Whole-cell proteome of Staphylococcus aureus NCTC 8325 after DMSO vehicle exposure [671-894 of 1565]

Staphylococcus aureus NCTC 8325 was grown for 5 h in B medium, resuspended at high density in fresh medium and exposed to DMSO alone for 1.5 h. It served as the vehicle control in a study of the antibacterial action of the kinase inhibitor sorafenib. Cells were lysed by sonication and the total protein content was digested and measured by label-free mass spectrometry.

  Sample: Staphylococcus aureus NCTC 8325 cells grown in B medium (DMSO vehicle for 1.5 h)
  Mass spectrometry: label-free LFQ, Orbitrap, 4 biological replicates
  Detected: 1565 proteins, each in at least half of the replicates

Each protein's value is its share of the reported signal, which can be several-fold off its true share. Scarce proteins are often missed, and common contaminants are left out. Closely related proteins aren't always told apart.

| rank | gene | protein | abundance (%) |
| --- | --- | --- | --- |
| 671 | SAOUHSC_02737 | Epimerase/dehydratase, putative | 0.014 |
| 672 | SAOUHSC_01630 | Rhodanese domain-containing protein | 0.014 |
| 673 | SAOUHSC_01791 | Primosomal protein DnaI | 0.014 |
| 674 | SAOUHSC_00806 | Uncharacterized protein | 0.014 |
| 675 | nrdR | Transcriptional repressor NrdR | 0.014 |
| 676 | SAOUHSC_00489 | Dihydropteroate synthase | 0.014 |
| 677 | SAOUHSC_02849 | Pyruvate oxidase, putative | 0.014 |
| 678 | SAOUHSC_00018 | Replicative DNA helicase | 0.014 |
| 679 | SAOUHSC_01721 | UPF0297 protein SAOUHSC_01721 | 0.014 |
| 680 | rsmH | Ribosomal RNA small subunit methyltransferase H | 0.014 |
| 681 | queA | S-adenosylmethionine:tRNA ribosyltransferase-isomerase | 0.013 |
| 682 | nagB | Glucosamine-6-phosphate deaminase | 0.013 |
| 683 | aroC | Chorismate synthase | 0.013 |
| 684 | SAOUHSC_01645 | Thiamine-binding protein domain-containing protein | 0.013 |
| 685 | guaC | GMP reductase | 0.013 |
| 686 | SAOUHSC_00830 | N-acetyltransferase domain-containing protein | 0.013 |
| 687 | pheS | Phenylalanine--tRNA ligase alpha subunit | 0.013 |
| 688 | SAOUHSC_00442 | DNA-directed DNA polymerase | 0.013 |
| 689 | SAOUHSC_02975 | PTS system, fructose-specific IIABC component, putative | 0.013 |
| 690 | hslV | ATP-dependent protease subunit HslV | 0.013 |
| 691 | SAOUHSC_02581 | DUF1641 domain-containing protein | 0.013 |
| 692 | SAOUHSC_02335 | YwpF protein | 0.013 |
| 693 | SAOUHSC_02597 | PTS system component, putative | 0.013 |
| 694 | SAOUHSC_00679 | HTH lysR-type domain-containing protein | 0.013 |
| 695 | SAOUHSC_01627 | Lipoprotein | 0.013 |
| 696 | SAOUHSC_01863 | PepSY domain-containing protein | 0.013 |
| 697 | msrA1 | Peptide methionine sulfoxide reductase MsrA 1 | 0.013 |
| 698 | arcA | Arginine deiminase | 0.013 |
| 699 | SAOUHSC_00973 | Uncharacterized protein | 0.013 |
| 700 | ung | Uracil-DNA glycosylase | 0.013 |
| 701 | alr1 | Alanine racemase 1 | 0.013 |
| 702 | SAOUHSC_01425 | N-acetyltransferase domain-containing protein | 0.013 |
| 703 | SAOUHSC_01973 | HD domain-containing protein | 0.013 |
| 704 | SAOUHSC_02525 | Efflux RND transporter permease subunit | 0.013 |
| 705 | SAOUHSC_01874 | Rhodanese domain-containing protein | 0.013 |
| 706 | SAOUHSC_00417 | Serine aminopeptidase S33 domain-containing protein | 0.013 |
| 707 | SAOUHSC_02382 | DUF393 domain-containing protein | 0.013 |
| 708 | nanE | Putative N-acetylmannosamine-6-phosphate 2-epimerase | 0.013 |
| 709 | mcsB | Protein-arginine kinase | 0.013 |
| 710 | rsmA | Ribosomal RNA small subunit methyltransferase A | 0.013 |
| 711 | SAOUHSC_02724 | Uncharacterized protein | 0.012 |
| 712 | pflA | Pyruvate formate-lyase-activating enzyme | 0.012 |
| 713 | dnaE | DNA polymerase III subunit alpha | 0.012 |
| 714 | SAOUHSC_00850 | NIF system FeS cluster assembly NifU N-terminal domain-containing protein | 0.012 |
| 715 | SAOUHSC_01504 | Ferredoxin, putative | 0.012 |
| 716 | polC | DNA polymerase III PolC-type | 0.012 |
| 717 | SAOUHSC_02697 | Amino acid ABC transporter, ATP-binding protein, putative | 0.012 |
| 718 | SAOUHSC_02553 | Inosine/uridine-preferring nucleoside hydrolase domain-containing protein | 0.012 |
| 719 | SAOUHSC_02268 | Sucrose-6-phosphate hydrolase | 0.012 |
| 720 | thiI | Probable tRNA sulfurtransferase | 0.012 |
| 721 | nanA | N-acetylneuraminate lyase | 0.012 |
| 722 | SAOUHSC_02258 | Nitroreductase domain-containing protein | 0.012 |
| 723 | lyrA | Lysostaphin resistance protein A | 0.012 |
| 724 | mnmE | tRNA modification GTPase MnmE | 0.012 |
| 725 | rlmN | Probable dual-specificity RNA methyltransferase RlmN | 0.012 |
| 726 | SAOUHSC_02670 | SHSP domain-containing protein | 0.012 |
| 727 | SAOUHSC_01716 | Peptidase family U32 C-terminal domain-containing protein | 0.012 |
| 728 | xseB | Exodeoxyribonuclease 7 small subunit | 0.012 |
| 729 | SAOUHSC_01253 | FtsK domain-containing protein | 0.012 |
| 730 | mutL | DNA mismatch repair protein MutL | 0.012 |
| 731 | clfB | Clumping factor B | 0.012 |
| 732 | SAOUHSC_01239 | Zinc metalloprotease | 0.012 |
| 733 | topB | DNA topoisomerase 3 | 0.012 |
| 734 | SAOUHSC_01766 | Dihydrofolate synthase/folylpolyglutamate synthase | 0.012 |
| 735 | SAOUHSC_00548 | Glycosyl transferase family 1 domain-containing protein | 0.012 |
| 736 | SAOUHSC_00030 | TIGR04141 family sporadically distributed protein | 0.012 |
| 737 | SAOUHSC_02760 | Glutamate synthase alpha subunit, putative | 0.012 |
| 738 | rlmH | Ribosomal RNA large subunit methyltransferase H | 0.012 |
| 739 | SAOUHSC_00779 | UvrABC system protein B | 0.012 |
| 740 | sasG | Surface protein G | 0.012 |
| 741 | potA | Spermidine/putrescine import ATP-binding protein PotA | 0.011 |
| 742 | SAOUHSC_02036 | Phage structural protein, putative | 0.011 |
| 743 | SAOUHSC_01998 | Hydroxyacid dehydrogenase | 0.011 |
| 744 | rpiA | Ribose-5-phosphate isomerase A | 0.011 |
| 745 | SAOUHSC_01174 | PhnB-like domain-containing protein | 0.011 |
| 746 | purS | Phosphoribosylformylglycinamidine synthase subunit PurS | 0.011 |
| 747 | SAOUHSC_01266 | 2-oxoacid:acceptor oxidoreductase subunit alpha | 0.011 |
| 748 | xseA | Exodeoxyribonuclease 7 large subunit | 0.011 |
| 749 | SAOUHSC_00344 | Mechanosensitive ion channel family protein | 0.011 |
| 750 | purF | Amidophosphoribosyltransferase | 0.011 |
| 751 | SAOUHSC_00605 | N-acetyltransferase domain-containing protein | 0.011 |
| 752 | SAOUHSC_00974 | Glycosyl transferase, group 1 | 0.011 |
| 753 | SAOUHSC_00179 | Gfo/Idh/MocA family oxidoreductase | 0.011 |
| 754 | SAOUHSC_02683 | Assimilatory nitrite reductase [NAD(P)H], small subunit, putative | 0.011 |
| 755 | SAOUHSC_01610 | Bacilliredoxin SAOUHSC_01610 | 0.011 |
| 756 | SAOUHSC_01692 | ComE operon protein 2 | 0.011 |
| 757 | moaD | Molybdopterin synthase sulfur carrier subunit | 0.011 |
| 758 | SAOUHSC_01812 | Uncharacterized protein | 0.011 |
| 759 | SAOUHSC_00577 | mevalonate kinase | 0.011 |
| 760 | tarF | Teichoic acid glycerol-phosphate transferase | 0.011 |
| 761 | SAOUHSC_00729 | ABC transporter, ATP-binding protein | 0.011 |
| 762 | lysA | Diaminopimelate decarboxylase | 0.011 |
| 763 | SAOUHSC_02352 | UDP-N-acetylglucosamine 2-epimerase (non-hydrolyzing) | 0.011 |
| 764 | SAOUHSC_02905 | DUF4176 domain-containing protein | 0.011 |
| 765 | SAOUHSC_03034 | Arylamine N-acetyltransferase | 0.011 |
| 766 | purC | Phosphoribosylaminoimidazole-succinocarboxamide synthase | 0.011 |
| 767 | SAOUHSC_01274 | Glycerol uptake operon antiterminator regulatory protein | 0.011 |
| 768 | SAOUHSC_01717 | U32 family peptidase | 0.011 |
| 769 | rsfS | Ribosomal silencing factor RsfS | 0.011 |
| 770 | SAOUHSC_01061 | Uncharacterized protein | 0.011 |
| 771 | SAOUHSC_00483 | S1 RNA binding domain protein | 0.01 |
| 772 | SAOUHSC_00015 | Cyclic-di-AMP phosphodiesterase | 0.01 |
| 773 | SAOUHSC_01710 | Acetyl-CoA carboxylase, biotin carboxyl carrier protein, putative | 0.01 |
| 774 | SAOUHSC_01268 | Thiamine-binding protein domain-containing protein | 0.01 |
| 775 | oatA | O-acetyltransferase OatA | 0.01 |
| 776 | mutS2 | Endonuclease MutS2 | 0.01 |
| 777 | SAOUHSC_01098 | DNA polymerase beta | 0.01 |
| 778 | secY | Protein translocase subunit SecY | 0.01 |
| 779 | SAOUHSC_00462 | Uncharacterized protein | 0.01 |
| 780 | SAOUHSC_01427 | Probable CtpA-like serine protease | 0.01 |
| 781 | rimM | Ribosome maturation factor RimM | 0.01 |
| 782 | SAOUHSC_00720 | 6-carboxy-5,6,7,8-tetrahydropterin synthase | 0.01 |
| 783 | SAOUHSC_01859 | UPF0354 protein SAOUHSC_01859 | 0.01 |
| 784 | SAOUHSC_01454 | 5'-3' exonuclease | 0.01 |
| 785 | SAOUHSC_01700 | CP-type G domain-containing protein | 0.01 |
| 786 | SAOUHSC_00356 | PepSY domain-containing protein | 0.01 |
| 787 | SAOUHSC_01988 | Putative tRNA (cytidine(34)-2'-O)-methyltransferase | 0.01 |
| 788 | SAOUHSC_02131 | UPF0316 protein SAOUHSC_02131 | 0.01 |
| 789 | SAOUHSC_02875 | D-lactate dehydrogenase | 0.01 |
| 790 | hutG | Formimidoylglutamase | 0.01 |
| 791 | rnc | Ribonuclease 3 | 0.01 |
| 792 | SAOUHSC_00776 | Excinuclease ABC, B subunit | 0.01 |
| 793 | SAOUHSC_02962 | S-formylglutathione hydrolase | 0.01 |
| 794 | ruvA | Holliday junction branch migration complex subunit RuvA | 0.01 |
| 795 | SAOUHSC_01615 | DNA repair protein RecN | 0.01 |
| 796 | SAOUHSC_01254 | HTH gntR-type domain-containing protein | 0.01 |
| 797 | SAOUHSC_01734 | Replication-associated recombination protein A | 0.0099 |
| 798 | SAOUHSC_00738 | Major facilitator superfamily (MFS) profile domain-containing protein | 0.0099 |
| 799 | hld | Delta-hemolysin | 0.0098 |
| 800 | dtd | D-aminoacyl-tRNA deacylase | 0.0098 |
| 801 | arlR | Response regulator ArlR | 0.0098 |
| 802 | SAOUHSC_02648 | L-lactate permease | 0.0098 |
| 803 | SAOUHSC_01091 | RNA 2-O ribose methyltransferase substrate binding domain-containing protein | 0.0097 |
| 804 | sarZ | HTH-type transcriptional regulator SarZ | 0.0096 |
| 805 | SAOUHSC_00696 | NADP-dependent oxidoreductase domain-containing protein | 0.0096 |
| 806 | SAOUHSC_01477 | Zinc metallopeptidase | 0.0096 |
| 807 | cvfC | Conserved virulence factor C | 0.0095 |
| 808 | dabA | Probable inorganic carbon transporter subunit DabA | 0.0095 |
| 809 | yidC | Membrane protein insertase YidC | 0.0095 |
| 810 | SAOUHSC_02744 | Quaternary amine transport ATP-binding protein | 0.0095 |
| 811 | aroE | Shikimate dehydrogenase (NADP(+)) | 0.0094 |
| 812 | rsmG | Ribosomal RNA small subunit methyltransferase G | 0.0094 |
| 813 | SAOUHSC_02668 | DUF3139 domain-containing protein | 0.0094 |
| 814 | recX | Regulatory protein RecX | 0.0094 |
| 815 | araB | Ribulokinase | 0.0093 |
| 816 | trmB | tRNA (guanine-N(7)-)-methyltransferase | 0.0093 |
| 817 | pdxT | Pyridoxal 5'-phosphate synthase subunit PdxT | 0.0092 |
| 818 | gmk | Guanylate kinase | 0.0092 |
| 819 | SAOUHSC_02519 | N-acetyltransferase domain-containing protein | 0.0092 |
| 820 | SAOUHSC_01354 | Sodium:alanine symporter family protein, putative | 0.0092 |
| 821 | SAOUHSC_02829 | Putative NAD(P)H nitroreductase SAOUHSC_02829 | 0.0091 |
| 822 | sfnaD | D-ornithine--citrate ligase | 0.009 |
| 823 | SAOUHSC_01727 | cysteine desulfurase | 0.0089 |
| 824 | SAOUHSC_02402 | Mannitol-specific phosphotransferase enzyme IIA component | 0.0089 |
| 825 | SAOUHSC_01497 | asparaginase | 0.0088 |
| 826 | murI | Glutamate racemase | 0.0088 |
| 827 | SAOUHSC_01186 | protein-serine/threonine phosphatase | 0.0088 |
| 828 | SAOUHSC_01153 | Pyridoxal phosphate homeostasis protein | 0.0088 |
| 829 | engB | Probable GTP-binding protein EngB | 0.0087 |
| 830 | divIB | Cell division protein DivIB | 0.0087 |
| 831 | SAOUHSC_00429 | MutT/nudix family protein, putative | 0.0086 |
| 832 | SAOUHSC_00897 | GP-PDE domain-containing protein | 0.0086 |
| 833 | coaW | Type II pantothenate kinase | 0.0086 |
| 834 | fur | Ferric uptake regulation protein | 0.0085 |
| 835 | ptpA | Low molecular weight protein-tyrosine-phosphatase PtpA | 0.0085 |
| 836 | queF | NADPH-dependent 7-cyano-7-deazaguanine reductase | 0.0083 |
| 837 | SAOUHSC_02149 | Uncharacterized protein | 0.0082 |
| 838 | SAOUHSC_01039 | Lipoprotein | 0.0082 |
| 839 | purK | N5-carboxyaminoimidazole ribonucleotide synthase | 0.0082 |
| 840 | SAOUHSC_01244 | YlxR domain-containing protein | 0.0081 |
| 841 | walK | Sensor protein kinase WalK | 0.0081 |
| 842 | sbcC | Nuclease SbcCD subunit C | 0.0081 |
| 843 | SAOUHSC_00291 | PfkB family carbohydrate kinase family, putative | 0.008 |
| 844 | SAOUHSC_01735 | THIF-type NAD/FAD binding fold domain-containing protein | 0.008 |
| 845 | SAOUHSC_02979 | N-acetylmuramoyl-L-alanine amidase domain-containing protein SAOUHSC_02979 | 0.008 |
| 846 | SAOUHSC_00296 | ROK family protein | 0.008 |
| 847 | SAOUHSC_00651 | DUF2179 domain-containing protein | 0.008 |
| 848 | lip2 | Lipase 2 | 0.008 |
| 849 | SAOUHSC_02443 | Alkaline shock response membrane anchor protein AmaP | 0.008 |
| 850 | SAOUHSC_01614 | Dihydrolipoyl dehydrogenase | 0.0079 |
| 851 | SAOUHSC_02265 | Accessory gene regulator protein A | 0.0079 |
| 852 | yqeK | Bis(5'-nucleosyl)-tetraphosphatase, symmetrical | 0.0079 |
| 853 | SAOUHSC_00426 | Lipoprotein | 0.0079 |
| 854 | cinA | Putative competence-damage inducible protein | 0.0079 |
| 855 | recD2 | ATP-dependent RecD-like DNA helicase | 0.0079 |
| 856 | moaC | Cyclic pyranopterin monophosphate synthase | 0.0078 |
| 857 | tdk | Thymidine kinase | 0.0078 |
| 858 | SAOUHSC_03045 | Cold shock protein CspA | 0.0078 |
| 859 | SAOUHSC_02755 | Uncharacterized protein | 0.0078 |
| 860 | SAOUHSC_01488 | Heptaprenyl pyrophosphate synthase subunit A | 0.0078 |
| 861 | fmtA | Teichoic acid D-alanine hydrolase | 0.0078 |
| 862 | SAOUHSC_01800 | Two-component response regulator, putative | 0.0078 |
| 863 | SAOUHSC_02274 | ABC transporter, ATP-binding protein, putative | 0.0077 |
| 864 | essC | Type VII secretion system protein EssC | 0.0077 |
| 865 | SAOUHSC_02235 | Repressor | 0.0077 |
| 866 | SAOUHSC_00579 | phosphomevalonate kinase | 0.0077 |
| 867 | hflX | GTPase HflX | 0.0076 |
| 868 | srtA | Sortase A | 0.0076 |
| 869 | SAOUHSC_02585 | HTH deoR-type domain-containing protein | 0.0076 |
| 870 | SAOUHSC_01237 | Isoprenyl transferase | 0.0076 |
| 871 | rimP | Ribosome maturation factor RimP | 0.0075 |
| 872 | SAOUHSC_01486 | Heptaprenyl diphosphate syntase component II, putative | 0.0075 |
| 873 | purQ | Phosphoribosylformylglycinamidine synthase subunit PurQ | 0.0075 |
| 874 | priA | Primosomal protein N' | 0.0075 |
| 875 | SAOUHSC_00547 | Glycosyl transferase family 1 domain-containing protein | 0.0075 |
| 876 | SAOUHSC_02839 | L-serine dehydratase | 0.0074 |
| 877 | SAOUHSC_01413 | Uncharacterized protein SAOUHSC_01413 | 0.0074 |
| 878 | SAOUHSC_02604 | SDR family oxidoreductase | 0.0074 |
| 879 | SAOUHSC_00638 | Manganese transport regulator | 0.0074 |
| 880 | SAOUHSC_02723 | Glycerate kinase, putative | 0.0073 |
| 881 | SAOUHSC_02689 | Activator of Hsp90 ATPase homologue 1/2-like C-terminal domain-containing protein | 0.0073 |
| 882 | SAOUHSC_01932 | Type I restriction-modification enzyme, S subunit, EcoA family, putative | 0.0073 |
| 883 | SAOUHSC_01321 | Threonine synthase | 0.0073 |
| 884 | ybeY | Endoribonuclease YbeY | 0.0073 |
| 885 | panC | Pantothenate synthetase | 0.0073 |
| 886 | SAOUHSC_00917 | YbhB/YbcL family Raf kinase inhibitor-like protein | 0.0073 |
| 887 | SAOUHSC_00802 | Carboxylesterase | 0.0072 |
| 888 | SAOUHSC_00604 | FMN-dependent NADPH-azoreductase | 0.0072 |
| 889 | SAOUHSC_01592 | Transcriptional regulator, Fur, putative | 0.0072 |
| 890 | truB | tRNA pseudouridine synthase B | 0.0072 |
| 891 | queC | 7-cyano-7-deazaguanine synthase | 0.0072 |
| 892 | SAOUHSC_02594 | HAD family hydrolase | 0.0071 |
| 893 | SAOUHSC_02151 | Phenol-soluble modulin export ABC transporter permease subunit PmtD | 0.0071 |
| 894 | SAOUHSC_00198 | Putative long chain fatty acid-CoA ligase VraA | 0.0071 |